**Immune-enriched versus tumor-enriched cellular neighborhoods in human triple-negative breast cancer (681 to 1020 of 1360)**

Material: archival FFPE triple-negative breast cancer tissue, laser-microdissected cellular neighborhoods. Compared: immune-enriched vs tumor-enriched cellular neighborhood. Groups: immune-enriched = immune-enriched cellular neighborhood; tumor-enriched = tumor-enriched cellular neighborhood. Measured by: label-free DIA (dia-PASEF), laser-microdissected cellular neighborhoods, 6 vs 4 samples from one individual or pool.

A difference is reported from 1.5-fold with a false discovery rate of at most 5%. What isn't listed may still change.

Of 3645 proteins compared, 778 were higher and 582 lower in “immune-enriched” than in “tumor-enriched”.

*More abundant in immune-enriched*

| gene | fold | consistent replicates |
| --- | --- | --- |
| MARCKS | 3× | 6/6 |
| GNS | 3× | 6/6 |
| ARG1 | 3× | 6/6 |
| TMEM63A | 2.9× | 6/6 |
| VAT1 | 2.9× | 6/6 |
| WIPF1 | 2.9× | 6/6 |
| ITPR2 | 2.9× | 6/6 |
| MTMR14 | 2.9× | 5/5 |
| ATP6V1H | 2.9× | 6/6 |
| GSTO1 | 2.9× | 6/6 |
| PSMB10 | 2.9× | 6/6 |
| PITPNA | 2.9× | 4/4 |
| EHD4 | 2.8× | 6/6 |
| ARPC1B | 2.8× | 6/6 |
| GALNS | 2.8× | 5/5 |
| IGHV3-49 | 2.8× | 6/6 |
| VASP | 2.8× | 6/6 |
| DEF6 | 2.8× | 6/6 |
| SMAP2 | 2.8× | 6/6 |
| F5 | 2.8× | 4/4 |
| MYOF | 2.8× | 6/6 |
| ABLIM1 | 2.8× | 5/5 |
| SERPINA12 | 2.8× | 6/6 |
| DUSP3 | 2.8× | 6/6 |
| C1QB | 2.8× | 6/6 |
| SERPINB8 | 2.8× | 6/6 |
| ILK | 2.8× | 6/6 |
| PKP1 | 2.8× | 6/6 |
| SCPEP1 | 2.8× | 6/6 |
| GIT2 | 2.8× | 6/6 |
| TNXB | 2.7× | 2/2 |
| CCS | 2.7× | 3/3 |
| WDR81 | 2.7× | 6/6 |
| AZGP1 | 2.7× | 6/6 |
| SERPINB13 | 2.7× | 5/5 |
| PXK | 2.7× | 4/4 |
| ATG7 | 2.7× | 6/6 |
| SIPA1 | 2.7× | 6/6 |
| ACLY | 2.7× | 6/6 |
| ALAD | 2.7× | 6/6 |
| AP2A2 | 2.7× | 6/6 |
| CLEC3B | 2.7× | 4/5 |
| NAGK | 2.7× | 6/6 |
| PYCARD | 2.6× | 6/6 |
| FBLN2 | 2.6× | 4/4 |
| CPQ | 2.6× | 5/6 |
| NAGLU | 2.6× | 6/6 |
| ICAM1 | 2.6× | 6/6 |
| ANXA5 | 2.6× | 6/6 |
| SNX6 | 2.6× | 6/6 |
| DYSF | 2.6× | 5/5 |
| PRDX2 | 2.6× | 6/6 |
| PIP4K2A | 2.6× | 6/6 |
| NADSYN1 | 2.6× | 6/6 |
| MYO9B | 2.6× | 3/3 |
| KLKB1 | 2.6× | 3/3 |
| TIGAR | 2.6× | 5/5 |
| FLII | 2.6× | 6/6 |
| DPP4 | 2.5× | 3/3 |
| H1-5 | 2.5× | 6/6 |
| GPLD1 | 2.5× | 5/5 |
| CD63 | 2.5× | 6/6 |
| AMY1B/AMY1C/AMY1A | 2.5× | 5/5 |
| BLVRA | 2.5× | 6/6 |
| PECAM1 | 2.5× | 6/6 |
| UBE3A | 2.5× | 2/2 |
| LGALS1 | 2.5× | 6/6 |
| RAB32 | 2.5× | 6/6 |
| FAM210B | 2.5× | 2/2 |
| GTF2H1 | 2.5× | 2/2 |
| SWAP70 | 2.5× | 6/6 |
| STXBP2 | 2.5× | 6/6 |
| CTSZ | 2.5× | 6/6 |
| EML4 | 2.4× | 6/6 |
| SH3BGRL | 2.4× | 6/6 |
| RAB35 | 2.4× | 6/6 |
| LASP1 | 2.4× | 6/6 |
| H2AC21 | 2.4× | 6/6 |
| RASA3 | 2.4× | 4/4 |
| RABEP1 | 2.4× | 2/2 |
| RAB5C | 2.4× | 6/6 |
| ARF6 | 2.4× | 6/6 |
| CLCN7 | 2.4× | 6/6 |
| ELMO2 | 2.4× | 5/6 |
| SNX8 | 2.4× | 6/6 |
| DCK | 2.4× | 6/6 |
| CAB39 | 2.4× | 6/6 |
| HK2 | 2.4× | 5/6 |
| ARPC2 | 2.4× | 6/6 |
| HNMT | 2.4× | 5/5 |
| SLK | 2.4× | 6/6 |
| STX12 | 2.4× | 6/6 |
| TUBB2A | 2.4× | 6/6 |
| GCLC | 2.4× | 5/5 |
| MXRA5 | 2.3× | 5/5 |
| TPMT | 2.3× | 3/3 |
| LBR | 2.3× | 6/6 |
| PFN1 | 2.3× | 6/6 |
| SDSL | 2.3× | 5/5 |
| PGD | 2.3× | 6/6 |
| BRK1 | 2.3× | 6/6 |
| LBP | 2.3× | 6/6 |
| LYN | 2.3× | 6/6 |
| ARPC3 | 2.3× | 6/6 |
| SULT1A1 | 2.3× | 6/6 |
| EPB41 | 2.3× | 5/5 |
| SURF1 | 2.3× | 3/3 |
| CYRIA | 2.3× | 6/6 |
| PNPLA6 | 2.3× | 6/6 |
| CAMK2D | 2.3× | 6/6 |
| LRRFIP1 | 2.3× | 6/6 |
| PICALM | 2.3× | 6/6 |
| ABHD5 | 2.3× | 3/3 |
| LAMP1 | 2.3× | 6/6 |
| RAB8A | 2.3× | 6/6 |
| EVL | 2.3× | 6/6 |
| TGM2 | 2.2× | 6/6 |
| SNAP23 | 2.2× | 6/6 |
| PTPN1 | 2.2× | 6/6 |
| TWF2 | 2.2× | 5/5 |
| PGM3 | 2.2× | 4/4 |
| ZZEF1 | 2.2× | 4/4 |
| NUDT3 | 2.2× | 6/6 |
| ACO1 | 2.2× | 6/6 |
| AP1M1 | 2.2× | 6/6 |
| ARPC5 | 2.2× | 6/6 |
| CDAN1 | 2.2× | 3/3 |
| VAC14 | 2.2× | 6/6 |
| SNX30 | 2.2× | 2/2 |
| H2BC12/H2BC5/H2BC4/… | 2.2× | 6/6 |
| ARPC4 | 2.2× | 6/6 |
| HPRT1 | 2.2× | 6/6 |
| AKR1A1 | 2.2× | 6/6 |
| PRKACA | 2.2× | 6/6 |
| GBP1 | 2.2× | 6/6 |
| TNS3 | 2.2× | 6/6 |
| AHNAK | 2.2× | 6/6 |
| ENO2 | 2.2× | 5/6 |
| MAN2B1 | 2.2× | 6/6 |
| H1-4 | 2.2× | 6/6 |
| IKBIP | 2.1× | 3/3 |
| EOGT | 2.1× | 2/2 |
| ACTR2 | 2.1× | 6/6 |
| ANXA1 | 2.1× | 5/6 |
| PLPBP | 2.1× | 6/6 |
| ANXA6 | 2.1× | 6/6 |
| RRAGC/RRAGD | 2.1× | 5/5 |
| SCARB2 | 2.1× | 6/6 |
| RAB24 | 2.1× | 3/3 |
| TOR1B | 2.1× | 4/4 |
| H2AC1 | 2.1× | 6/6 |
| ATP6V0D1 | 2.1× | 6/6 |
| MPI | 2.1× | 4/4 |
| HSPA13 | 2.1× | 2/2 |
| RAB21 | 2.1× | 6/6 |
| RAB5A | 2.1× | 6/6 |
| DBNL | 2.1× | 6/6 |
| SACM1L | 2.1× | 6/6 |
| PTPA | 2.1× | 6/6 |
| ACTR3 | 2.1× | 6/6 |
| CHID1 | 2.1× | 2/2 |
| DNM2 | 2.1× | 6/6 |
| TOM1 | 2.1× | 6/6 |
| RAB27B | 2.1× | 6/6 |
| LTA4H | 2.1× | 6/6 |
| PRPSAP2 | 2.1× | 5/5 |
| SRC | 2.1× | 6/6 |
| OAS1 | 2.1× | 6/6 |
| STX7 | 2.1× | 6/6 |
| SIRT2 | 2.1× | 5/5 |

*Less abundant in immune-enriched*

| gene | fold | consistent replicates |
| --- | --- | --- |
| DCUN1D5 | 1.8× | 2/2 |
| SUPT6H | 1.8× | 6/6 |
| TMED1 | 1.8× | 6/6 |
| ASMTL | 1.8× | 4/4 |
| TIMM21 | 1.8× | 2/2 |
| MCL1 | 1.8× | 2/2 |
| ETFDH | 1.8× | 3/3 |
| MRPL18 | 1.8× | 4/4 |
| SLTM | 1.8× | 5/5 |
| PACSIN3 | 1.8× | 2/2 |
| RUVBL2 | 1.8× | 6/6 |
| PGM1 | 1.8× | 6/6 |
| VAPB | 1.8× | 6/6 |
| PWP2 | 1.8× | 4/4 |
| CDC42EP4 | 1.8× | 2/2 |
| FBL | 1.8× | 6/6 |
| SELENBP1 | 1.8× | 6/6 |
| PLOD3 | 1.8× | 6/6 |
| CSRP1 | 1.8× | 5/5 |
| PTCD3 | 1.8× | 5/5 |
| LRRC47 | 1.8× | 6/6 |
| SBDS | 1.8× | 6/6 |
| HEATR1 | 1.8× | 5/5 |
| PYCR3 | 1.8× | 4/4 |
| UAP1 | 1.8× | 6/6 |
| UBA1 | 1.8× | 6/6 |
| POLR2E | 1.8× | 5/5 |
| EIF3K | 1.8× | 6/6 |
| ATP5F1D | 1.7× | 6/6 |
| PARP1 | 1.7× | 5/6 |
| D2HGDH | 1.7× | 2/2 |
| ILF3 | 1.7× | 6/6 |
| EIF2B4 | 1.7× | 6/6 |
| U2SURP | 1.7× | 6/6 |
| HTATSF1 | 1.7× | 4/4 |
| AHSA1 | 1.7× | 6/6 |
| ISYNA1 | 1.7× | 2/2 |
| NUMA1 | 1.7× | 6/6 |
| YTHDF3 | 1.7× | 4/4 |
| ATP1B3 | 1.7× | 6/6 |
| PELP1 | 1.7× | 4/4 |
| ATP6AP2 | 1.7× | 4/4 |
| IGF2BP2 | 1.7× | 3/3 |
| CRTAP | 1.7× | 4/4 |
| SNX4 | 1.7× | 6/6 |
| HDLBP | 1.7× | 6/6 |
| NCLN | 1.7× | 6/6 |
| SSRP1 | 1.7× | 6/6 |
| EIF3B | 1.7× | 6/6 |
| CD9 | 1.7× | 6/6 |
| MRPL19 | 1.7× | 4/4 |
| AP1S1 | 1.7× | 4/5 |
| HSF1 | 1.7× | 2/2 |
| AK3 | 1.7× | 6/6 |
| CHMP1B | 1.7× | 6/6 |
| NAXD | 1.7× | 6/6 |
| HACD3 | 1.7× | 5/5 |
| NOP56 | 1.7× | 6/6 |
| PARP9 | 1.7× | 6/6 |
| RBM42 | 1.7× | 6/6 |
| SELENOS | 1.7× | 3/3 |
| CHD4 | 1.7× | 5/5 |
| EXOSC4 | 1.7× | 6/6 |
| FARSB | 1.7× | 6/6 |
| DDX5 | 1.7× | 6/6 |
| UTP18 | 1.7× | 4/4 |
| DDX60 | 1.7× | 6/6 |
| PPAT | 1.7× | 5/5 |
| EXOSC6 | 1.7× | 4/4 |
| IMMT | 1.7× | 6/6 |
| RCL1 | 1.7× | 3/3 |
| ASPH | 1.7× | 6/6 |
| NUDCD1 | 1.7× | 5/5 |
| UMPS | 1.7× | 6/6 |
| OASL | 1.7× | 6/6 |
| MTPAP | 1.7× | 3/3 |
| TPD52 | 1.7× | 6/6 |
| RPL30 | 1.7× | 6/6 |
| PLCG1 | 1.7× | 3/3 |
| HLA-C | 1.7× | 6/6 |
| SPTLC1 | 1.7× | 4/4 |
| SEPTIN9 | 1.7× | 6/6 |
| ROR2 | 1.7× | 2/2 |
| RIOX1 | 1.7× | 5/5 |
| HNRNPR | 1.7× | 6/6 |
| GRHPR | 1.7× | 6/6 |
| RBM17 | 1.7× | 4/4 |
| ATAD3A | 1.7× | 6/6 |
| UPF2 | 1.7× | 5/5 |
| JPT2 | 1.7× | 6/6 |
| GOLM1 | 1.7× | 3/3 |
| WDR36 | 1.7× | 4/4 |
| MRPL22 | 1.7× | 4/4 |
| PMPCA | 1.7× | 5/5 |
| CASP3 | 1.7× | 4/4 |
| RUVBL1 | 1.7× | 6/6 |
| EMG1 | 1.7× | 3/3 |
| EIF4A3 | 1.7× | 6/6 |
| NUP35 | 1.7× | 4/4 |
| LIN7C | 1.7× | 2/2 |
| FKBP8 | 1.7× | 5/6 |
| HSPA14 | 1.7× | 5/5 |
| EXOSC1 | 1.7× | 4/4 |
| PRKDC | 1.7× | 6/6 |
| GTF3C5 | 1.7× | 6/6 |
| GART | 1.7× | 6/6 |
| ATP5F1C | 1.6× | 6/6 |
| ALDH3A2 | 1.6× | 5/6 |
| ADSS1 | 1.6× | 4/4 |
| RPAP3 | 1.6× | 4/4 |
| TFG | 1.6× | 5/5 |
| ABCF3 | 1.6× | 4/4 |
| PDIA6 | 1.6× | 6/6 |
| MRPL39 | 1.6× | 4/4 |
| EWSR1 | 1.6× | 6/6 |
| POLR2B | 1.6× | 4/5 |
| PFDN2 | 1.6× | 5/6 |
| PPM1G | 1.6× | 5/5 |
| PABPC4 | 1.6× | 6/6 |
| UBA2 | 1.6× | 5/5 |
| SMC1A | 1.6× | 6/6 |
| TBCB | 1.6× | 6/6 |
| NCBP2 | 1.6× | 4/4 |
| ERGIC1 | 1.6× | 6/6 |
| CCT3 | 1.6× | 6/6 |
| GPN1 | 1.6× | 3/3 |
| NMNAT1 | 1.6× | 5/5 |
| KHSRP | 1.6× | 6/6 |
| ATP5PO | 1.6× | 6/6 |
| STX17 | 1.6× | 5/5 |
| MRPS28 | 1.6× | 5/5 |
| TTC1 | 1.6× | 6/6 |
| CUTA | 1.6× | 3/3 |
| ESYT2 | 1.6× | 6/6 |
| HNRNPA0 | 1.6× | 5/6 |
| RIF1 | 1.6× | 2/2 |
| ILF2 | 1.6× | 6/6 |
| NARS1 | 1.6× | 6/6 |
| CUL4B | 1.6× | 6/6 |
| UBR5 | 1.6× | 4/4 |
| EIF4H | 1.6× | 6/6 |
| ABCD3 | 1.6× | 5/5 |
| RNF20 | 1.6× | 3/3 |
| SART1 | 1.6× | 5/5 |
| PDXDC1 | 1.6× | 6/6 |
| CLP1 | 1.6× | 2/2 |
| CFAP20 | 1.6× | 3/3 |
| SRRM2 | 1.6× | 6/6 |
| TAGLN2 | 1.6× | 6/6 |
| SMC3 | 1.6× | 6/6 |
| UBE2O | 1.6× | 5/5 |
| PSPC1 | 1.6× | 6/6 |
| SND1 | 1.6× | 6/6 |
| PUM3 | 1.6× | 3/3 |
| CDC5L | 1.6× | 6/6 |
| RSL1D1 | 1.6× | 6/6 |
| HARS2 | 1.6× | 4/4 |
| PIGS | 1.6× | 6/6 |
| PDAP1 | 1.6× | 6/6 |
| METTL13 | 1.6× | 3/3 |
| NAT10 | 1.6× | 6/6 |
| RPL18 | 1.6× | 6/6 |
| LSM12 | 1.6× | 5/5 |
| FYTTD1 | 1.6× | 3/3 |
| DRG1 | 1.6× | 6/6 |
| STUB1 | 1.6× | 5/5 |
| FUS | 1.6× | 6/6 |
| BPHL | 1.6× | 2/2 |
| EIF2B5 | 1.6× | 6/6 |
| OPA1 | 1.6× | 6/6 |